ARPC5 – Actin-related protein 2/3 complex subunit 5, Homo sapiens (entries 1 to 283 of 1132)

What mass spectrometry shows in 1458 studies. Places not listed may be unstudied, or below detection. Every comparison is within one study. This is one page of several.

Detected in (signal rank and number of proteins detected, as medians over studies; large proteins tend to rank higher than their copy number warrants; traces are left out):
mature monocyte-derived dendritic cells  #100 of 3800 (1 study)
monocyte-derived mature dendritic cells (Homo sapiens with Human alphaherpesvirus 1)  #110 of 3900 (1 study)
monocyte-derived mature dendritic cells  #110 of 3900 (1 study)
mature monocyte-derived dendritic cells (Homo sapiens with human herpesvirus 1)  #110 of 3800 (1 study)
mature monocyte-derived dendritic cells (Homo sapiens with human herpesvirus 2)  #120 of 3800 (1 study)
monocyte-derived mature dendritic cells (Homo sapiens with Human alphaherpesvirus 2)  #120 of 3900 (1 study)
hTERT-BJ-5ta fibroblasts  #110 of 2300 (1 study)
blood neutrophils  #130 of 3500 (10 studies, middle half 110 to 160)
CD8+ CAR-T cells  #180 of 6400 (1 study)
iPSC-derived microglia  #160 of 4800 (4 studies, 120 to 520)
microglia  #200 of 7200 (1 study)
white blood cells  #110 of 2100 (2 studies, 71 to 150)
chronic lymphocytic leukemia cells  #170 of 3800 (3 studies, 20 to 610)
iPSC-derived macrophages  #190 of 4500 (4 studies, 99 to 950)
leukemic stem/progenitor cells  #260 of 7800 (1 study)
iPSC-derived dopaminergic neurons  #270 of 8800 (1 study)
peripheral blood mononuclear cells  #220 of 5900 (5 studies, 120 to 300)
KURAMOCHI cells  #220 of 5100 (1 study)
platelets  #180 of 3100 (7 studies, 71 to 300)
liver metastasis  #280 of 7000 (1 study)
melanoma  #280 of 7300 (3 studies, 260 to 360)
memory T cells  #250 of 5500 (1 study)
gastric tumor tissue immune cells  #140 of 1600 (1 study)
monocyte-derived macrophages  #210 of 3900 (10 studies, middle half 160 to 370)
rectal cancer  #210 of 4000 (1 study)
neutrophils  #190 of 2900 (5 studies, 25 to 200)
gingival crevicular fluid (Homo sapiens with microbial community)  #180 of 2500 (1 study)
CD3+ T cells  #210 of 3100 (1 study)
conventional CD4+ T cells  #200 of 3000 (1 study)
MFM223 and MDA-MB-231 cells  #320 of 6900 (1 study)
THP-1 cells (Homo sapiens with Mycobacterium marinum)  #210 of 3100 (1 study)
LOUCY cells  #230 of 3600 (1 study)
bone marrow  #240 of 3800 (2 studies, 180 to 300)
circulating osteoprogenitor cells  #210 of 2900 (1 study)
endothelial colony forming cells  #370 of 8300 (1 study)
mobilized peripheral blood CD34+ cells  #370 of 8300 (1 study)
regulatory T cells  #230 of 3100 (1 study)
Mono-Mac-6 cells  #320 of 6000 (1 study)
gingival fibroblasts (Homo sapiens with Human alphaherpesvirus 1)  #300 of 5200 (1 study)
monocyte-derived dendritic cells  #190 of 2100 (1 study)
OCI cells  #230 of 2900 (1 study)
blood platelets  #220 of 2600 (4 studies, 120 to 750)
pelvis  #320 of 5400 (1 study)
pericytes (Homo sapiens with Human immunodeficiency virus 1 with Severe acute respiratory syndrome coronavirus 2)  #350 of 6500 (1 study)
osteoblasts  #370 of 7100 (1 study)
LX-2 cells  #370 of 7300 (2 studies, 200 to 550)
THP-1 macrophages  #250 of 3200 (11 studies, middle half 170 to 370)
naive T cells  #320 of 5400 (1 study)
neuroepithelial stem cells  #260 of 3200 (1 study)
pericytes (Homo sapiens with Severe acute respiratory syndrome coronavirus 2)  #360 of 6500 (1 study)
MD55A3 cells  #400 of 7700 (1 study)
CD4+CCR6+ T cells  #320 of 5000 (1 study)
SNU-387 cells  #360 of 6300 (2 studies, 310 to 420)
CD8+ T cell clones  #250 of 2800 (1 study)
lymphoma cell lines  #440 of 9100 (1 study)
pelvis bone marrow  #350 of 5500 (1 study)
skin fibroblasts  #300 of 4100 (8 studies, middle half 220 to 460)
skull bone marrow  #310 of 4300 (1 study)
vertebra  #360 of 5700 (1 study)
OCI-AML5 cells  #370 of 5900 (1 study)
AML cells  #370 of 5800 (4 studies, 240 to 2200)
stem cell-derived islets  #330 of 4700 (1 study)
drain fluid  #190 of 1500 (1 study)
WM239A cells  #420 of 7200 (1 study)
lung alveoli  #200 of 1700 (1 study)
olfactory neuroepithelial cells  #270 of 2900 (1 study)
MV4-11 cells  #400 of 6300 (6 studies, 160 to 780)
OPM-2 cells  #460 of 8100 (1 study)
OCI-AML2 cells  #370 of 5200 (2 studies, 330 to 400)
head and neck squamous cell carcinoma tumor  #490 of 9200 (1 study)
cultured adipocytes  #400 of 6000 (1 study)
cardiac endothelial cells  #470 of 8400 (1 study)
thyroid gland  #330 of 4000 (3 studies, 260 to 1400)
monocytes  #280 of 2900 (4 studies, 140 to 1100)
lung endothelial cells  #480 of 8500 (1 study)
hematopoietic stem cells  #310 of 3500 (1 study)
SEM cells  #480 of 8100 (1 study)
prostate cancer organoids  #450 of 7100 (1 study)
SIG-M5 cells  #410 of 5800 (1 study)
THP-1 cells  #370 of 4600 (18 studies, middle half 230 to 500)
PANC-1 and stellate cell co-culture  #250 of 2200 (1 study)
NCI-H23 cells  #400 of 5400 (2 studies, 280 to 520)
leukocytes  #160 of 880 (1 study)
KM12C cells  #450 of 6800 (1 study)
blood outgrowth endothelial cells  #500 of 8300 (1 study)
ML-2 cells  #420 of 5800 (1 study)
kidney endothelial cells  #500 of 8500 (1 study)
SK-MEL-147 cells  #490 of 8000 (1 study)
pancreatic tumor  #400 of 5100 (4 studies, 140 to 890)
LP-1 cells  #500 of 8100 (1 study)
choroid plexus organoids  #450 of 6300 (1 study)
colon goblet cells  #470 of 6800 (1 study)
pancreatic ductal adenocarcinoma xenograft (Homo sapiens with Mus musculus)  #300 of 2800 (1 study)
brain endothelial cells  #530 of 8500 (1 study)
aortic endothelial cells  #450 of 6100 (2 studies, 430 to 480)
liver endothelial cells  #530 of 8400 (1 study)
occipital artery  #380 of 4200 (1 study)
synovial fibroblasts  #270 of 2200 (3 studies, 120 to 630)
SaOS-2 cells  #430 of 5400 (2 studies, 41 to 820)
olfactory mucosa  #340 of 3300 (1 study)
HUVEC  #470 of 6300 (6 studies, 250 to 940)
tumor-associated macrophages  #400 of 4700 (2 studies, 380 to 420)
menstrual blood-derived mesenchymal stem cells  #210 of 1300 (1 study)
tumor interstitial fluid  #280 of 2200 (1 study)
ES-2 cells  #420 of 4800 (1 study)
SKM-1 cells  #470 of 6000 (1 study)
limbal epithelial stem cells  #390 of 4100 (1 study)
mesenchymal stem cells  #490 of 6300 (3 studies, 420 to 600)
bone marrow mesenchymal stem cells  #390 of 4000 (3 studies, 160 to 480)
peripheral blood leukocytes  #400 of 4100 (1 study)
vertebra bone marrow  #460 of 5400 (1 study)
Hs68 cells  #210 of 1200 (1 study)
stratum corneum  #370 of 3500 (1 study)
iPSC-derived midbrain dopaminergic neurons  #520 of 6800 (2 studies, 310 to 730)
bone marrow mesenchymal stromal cells  #440 of 4800 (2 studies, 320 to 560)
peripheral blood AML blasts  #480 of 5500 (1 study)
AGS cells  #470 of 5300 (3 studies, 350 to 600)
naive B cells  #370 of 3300 (2 studies, 330 to 410)
jejunal mucosa  #520 of 6400 (1 study)
NCI-H2030 cells  #490 of 5600 (2 studies, 410 to 580)
induced regulatory T cells  #390 of 3500 (1 study)
PLB-985 cells  #510 of 5900 (1 study)
T cells  #400 of 3700 (7 studies, 110 to 670)
IGROV1 cells  #480 of 5200 (1 study)
skin tumor  #390 of 3500 (2 studies, 300 to 490)
OVSAHO cells  #470 of 5000 (1 study)
aortic valve  #410 of 3800 (1 study)
PL-21 cells  #510 of 5700 (1 study)
peripheral blood leukemia cells  #500 of 5600 (3 studies, 300 to 620)
macrophages  #410 of 3600 (2 studies, 260 to 560)
LPS141 cells  #550 of 6600 (1 study)
hepatic stellate cells  #540 of 6400 (1 study)
lung adenocarcinoma cells  #510 of 5600 (3 studies, 270 to 1100)
induced neurons  #520 of 5900 (5 studies, 450 to 1200)
Jurkat cells  #510 of 5600 (19 studies, middle half 370 to 780)
colorectal adenoma  #490 of 5200 (2 studies, 440 to 550)
skin-derived mast cells  #440 of 4100 (1 study)
temporal artery  #450 of 4200 (1 study)
KG-1 cells  #540 of 6000 (1 study)
bone marrow mesenchymal progenitor cells  #410 of 3500 (1 study)
thoracic aorta  #580 of 6800 (1 study)
articular cartilage  #440 of 3800 (2 studies, 280 to 580)
B cells  #380 of 2900 (3 studies, 290 to 640)
low-grade serous ovarian carcinoma cell lines  #520 of 5500 (1 study)
low-density neutrophils  #400 of 3200 (1 study)
dermal fibroblasts  #520 of 5300 (10 studies, middle half 360 to 630)
HSB-2 cells  #410 of 3300 (1 study)
kidney tubular epithelial cells  #680 of 9200 (1 study)
CaOV3 cells  #500 of 5000 (1 study)
meningioma  #330 of 2100 (1 study)
jejunal enterocytes  #560 of 6200 (1 study)
OCI-AML3 cells  #470 of 4300 (3 studies, 440 to 500)
MOLM-13 cells  #550 of 5800 (3 studies, 200 to 610)
endometrium  #460 of 4000 (1 study)
oral squamous cell carcinoma  #490 of 4600 (1 study)
RPTEC/TERT1 cells  #420 of 3300 (2 studies, 370 to 470)
seminal vesicle  #310 of 1800 (1 study)
NB4 cells  #510 of 4900 (2 studies, 440 to 590)
bone marrow leukemic blasts  #340 of 2200 (1 study)
HMEC-1 cells  #420 of 3300 (1 study)
intestinal organoid monolayers (Homo sapiens with microbial community)  #580 of 6300 (1 study)
coronary artery smooth muscle cells  #440 of 3600 (2 studies, 360 to 520)
dental pulp stem cells  #490 of 4400 (1 study)
cardiac fibroblasts  #420 of 3200 (2 studies, 270 to 580)
KM12SM cells  #610 of 6700 (1 study)
CD4+ CAR-T cells  #540 of 5100 (1 study)
ovarian tumor  #640 of 7300 (3 studies, 400 to 880)
143B cells  #500 of 4500 (1 study)
BLM cells  #660 of 7700 (1 study)
pericytes  #610 of 6500 (1 study)
cholangiocytes  #660 of 7500 (1 study)
MM.1S cells  #580 of 5600 (8 studies, middle half 360 to 730)
RCC4 cells  #620 of 6300 (1 study)
intrahepatic cholangiocarcinoma cell lines  #400 of 2700 (1 study)
CD8+ T cells  #380 of 2400 (4 studies, 300 to 560)
fibroblastic foci  #350 of 2000 (2 studies, 200 to 500)
SW1463 cells  #740 of 8600 (1 study)
EOL-1 cells  #610 of 5900 (1 study)
medulloblastoma tumor  #720 of 8300 (1 study)
dermal microvascular endothelial cells  #650 of 6700 (2 studies, 360 to 940)
cancer-associated fibroblasts  #650 of 6700 (2 studies, 270 to 1000)
activated CD4+ T cells  #470 of 3400 (1 study)
gastric tumor stroma  #310 of 1500 (1 study)
surgical drain fluid  #330 of 1700 (1 study)
meibomian gland carcinoma cells  #490 of 3800 (1 study)
jejunal enteroids  #660 of 6700 (1 study)
kidney tubules  #570 of 5000 (1 study)
anus  #410 of 2600 (1 study)
OCI-Ly1 cells  #730 of 7900 (1 study)
SK-MEL-2 cells  #660 of 6600 (1 study)
gastric tumor tissue  #320 of 1500 (1 study)
tear fluid  #430 of 2700 (6 studies, 320 to 560)
melanoma tumor  #430 of 2700 (1 study)
AML blasts  #590 of 5000 (1 study)
KGN cells  #530 of 4100 (3 studies, 520 to 810)
HFF-1 cells  #570 of 4700 (4 studies, 220 to 790)
MRC-5 cells  #500 of 3500 (3 studies, 260 to 720)
SH-SY5Y cells  #710 of 7100 (15 studies, middle half 600 to 1000)
HFFF2 cells  #690 of 6700 (1 study)
CD34+ hematopoietic stem/progenitor cells  #700 of 7000 (1 study)
A2780 cells  #660 of 6100 (4 studies, 510 to 740)
coronary artery endothelial cells  #470 of 3100 (3 studies, 380 to 1500)
A431 cells  #660 of 6200 (4 studies, 450 to 2300)
adipose tissue mast cells  #460 of 3000 (1 study)
BJ-5ta cells  #680 of 6400 (1 study)
intervertebral disc (Homo sapiens with Mycobacterium tuberculosis)  #320 of 1400 (1 study)
teratoma  #500 of 3400 (1 study)
lentoid bodies  #800 of 8700 (1 study)
DKFZ-BT40 cells  #640 of 5600 (1 study)
MCF10A cells  #640 of 5600 (9 studies, middle half 410 to 790)
RS4;11 cells  #660 of 5800 (1 study)
hTERT RPE-1 cells  #720 of 7100 (3 studies, 420 to 1700)
U1 cells (Homo sapiens with Human immunodeficiency virus 1)  #690 of 6400 (1 study)
skin mast cells  #470 of 2900 (1 study)
fibroblasts  #660 of 5700 (6 studies, 200 to 1100)
SK-N-SH cells (Homo sapiens with Severe acute respiratory syndrome coronavirus 2)  #590 of 4600 (1 study)
EGI-1 cells  #660 of 5800 (1 study)
ALL-SIL cells  #500 of 3300 (1 study)
colorectal tumor  #550 of 4000 (5 studies, 320 to 1200)
skin organoid epidermis  #740 of 7100 (1 study)
HPAF-II cells  #460 of 2700 (3 studies, 180 to 960)
esophagus  #600 of 4600 (4 studies, 380 to 1300)
THP-1 cells (Homo sapiens with Semliki Forest virus)  #620 of 4900 (1 study)
tonsil  #620 of 5000 (1 study)
infrarenal aorta  #430 of 2300 (1 study)
EA.hy926 cells  #790 of 7900 (2 studies, 590 to 990)
DU145 cells  #700 of 6200 (2 studies, 510 to 900)
liver sinusoidal endothelial cells  #740 of 6800 (1 study)
thymus  #500 of 3100 (1 study)
colon  #590 of 4300 (9 studies, middle half 550 to 890)
trophectoderm stem cells  #500 of 3000 (1 study)
bone marrow stromal cells  #480 of 2800 (2 studies, 410 to 560)
JHOC-5 cells  #750 of 6900 (2 studies, 520 to 990)
SK-OV-3 cells  #570 of 3900 (5 studies, 340 to 1400)
umbilical vein endothelial cells  #580 of 4100 (6 studies, 340 to 1000)
MRC-5 cells (Homo sapiens with Simian adenovirus Y25 with Severe acute respiratory syndrome coronavirus 2)  #700 of 5900 (1 study)
hESC-derived organoids  #770 of 7200 (1 study)
VL-17A cells  #720 of 6100 (1 study)
RPE1 cells  #570 of 3800 (4 studies, 450 to 610)
meninges  #480 of 2800 (2 studies, 390 to 580)
U937 cells  #670 of 5400 (6 studies, 430 to 1100)
U-87 MG cells  #790 of 7400 (3 studies, 500 to 1300)
A-498 cells  #680 of 5300 (2 studies, 640 to 710)
OKF6/TERT1 cells  #600 of 4100 (1 study)
umbilical cord blood  #430 of 2200 (1 study)
HK-2 cells  #630 of 4600 (2 studies, 440 to 820)
lung tumor  #640 of 4700 (5 studies, 470 to 1600)
astrocytes (Homo sapiens with Severe acute respiratory syndrome coronavirus 2)  #700 of 5600 (1 study)
hepatocyte-like cells  #540 of 3300 (1 study)
HPNE cells  #660 of 4900 (1 study)
MOLT-16 cells  #540 of 3400 (1 study)
U251 cells  #690 of 5400 (3 studies, 490 to 900)
articular chondrocytes  #800 of 7200 (1 study)
Mast97 cells  #880 of 8700 (1 study)
SW1990 cells  #790 of 7000 (1 study)
SD-1 cells  #710 of 5700 (1 study)
sputum  #350 of 1400 (4 studies, 330 to 540)
NIH:OVCAR-3 cells  #660 of 4900 (1 study)
pancreatic islets  #640 of 4700 (3 studies, 620 to 1200)
MM6 cells  #730 of 5900 (1 study)
GAMG cells  #790 of 7000 (2 studies, 760 to 820)
pancreatic stellate cells  #490 of 2600 (2 studies, 140 to 840)
Panc-1 cells  #720 of 5600 (8 studies, middle half 600 to 740)
H441 cells  #840 of 7600 (3 studies, 650 to 1200)
CD4+ T cells  #700 of 5200 (4 studies, 380 to 1500)
ACHN cells  #570 of 3400 (1 study)
femoral artery  #590 of 3600 (1 study)
dermal lymphatic endothelial cells  #670 of 4600 (1 study)
brain organoids (Homo sapiens with Oropouche virus)  #720 of 5200 (1 study)
Merkel cell carcinoma xenograft tumor (Homo sapiens with Mus musculus)  #1000 of 11000 (1 study)
IMR-90 cells  #860 of 7500 (1 study)
MNT-1 cells  #750 of 5800 (2 studies, 460 to 1000)
KM12 cells  #740 of 5500 (2 studies, 720 to 760)
HCT-15 cells  #770 of 5900 (2 studies, 670 to 860)
KCNR cells  #940 of 8700 (1 study)
pancreatic tumor stroma  #440 of 1900 (1 study)
gingival crevicular fluid  #300 of 880 (1 study)
adipose-derived stem cells  #560 of 3100 (1 study)
lung  #570 of 3200 (10 studies, middle half 310 to 740)
SW620 cells  #720 of 5000 (6 studies, 580 to 1400)
mitral valve  #550 of 3000 (1 study)
CCRF-CEM cells  #610 of 3600 (1 study)
brain microvascular endothelial cells  #720 of 4900 (5 studies, 500 to 1400)